**Eef1akmt4-Ece2 (EEF1AKMT4-ECE2 readthrough transcript protein) in Mus musculus**

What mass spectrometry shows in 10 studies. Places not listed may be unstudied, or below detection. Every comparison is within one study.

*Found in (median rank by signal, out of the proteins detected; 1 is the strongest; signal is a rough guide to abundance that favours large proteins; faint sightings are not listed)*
NIH-3T3 cells | no. 2900 of 5700 (1 study)
peritoneal macrophages | no. 3300 of 6800 (1 study)
bone marrow-derived macrophages | no. 3500 of 6400 (2 studies, 2600 to 4500)
MIN6 cells | no. 4300 of 8300 (1 study)
Ba/F3 cells | no. 3800 of 5700 (1 study)

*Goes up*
LPS and IL-4 (24 h) vs naive — CD19+ B cells sorted from lymph nodes of adult C57BL/6 mice — quantified only in LPS + IL-4 (n=3)
anti-CD40 + IL-4 (40 h) vs naive — B cells purified from lymph nodes of adult C57BL/6 mice — quantified only in CD40 + IL-4 (n=3)
anti-IgM (40 h) vs naive — B cells purified from lymph nodes of adult C57BL/6 mice — quantified only in IgM (n=3)
anti-IgM + anti-CD40 (40 h) vs naive — B cells purified from lymph nodes of adult C57BL/6 mice — quantified only in IgM + CD40 (n=3)
anti-IgM + anti-CD40 + IL-4 (40 h) vs naive — B cells purified from lymph nodes of adult C57BL/6 mice — quantified only in IgM + CD40 + IL-4 (n=3)
anti-IgM + IL-4 (40 h) vs naive — B cells purified from lymph nodes of adult C57BL/6 mice — quantified only in IgM + IL-4 (n=3)
epiblast-like stem cells (72 h) vs 2iL ground state — mouse E14Tg2a embryonic stem cells — 1.6× (n=3)
2iL to serum/LIF for 3 days vs 2iL — mouse E14Tg2a embryonic stem cells — 1.8× (n=3)
48 h vs 0 h — mouse embryonic stem cell-derived gastruloids — 1.8× (n=3)
72 h vs 0 h — mouse embryonic stem cell-derived gastruloids — 1.8× (n=3)
96 h vs 0 h — mouse embryonic stem cell-derived gastruloids — 1.6× (n=3)
120 h vs 0 h — mouse embryonic stem cell-derived gastruloids — 1.7× (n=3)
medium from Atg7 knockout adipocytes vs medium from wild type adipocytes, both on high-fat diet — medium conditioned for 24 h by gonadal white adipose tissue adipocytes from high-fat-diet-fed mice — 2.1× (n=4)

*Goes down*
Myc knockout vs control — splenic follicular B cells from mice, sorted and activated in culture with anti-IgM and IL-4 for 24 h — 2.7× (n=3)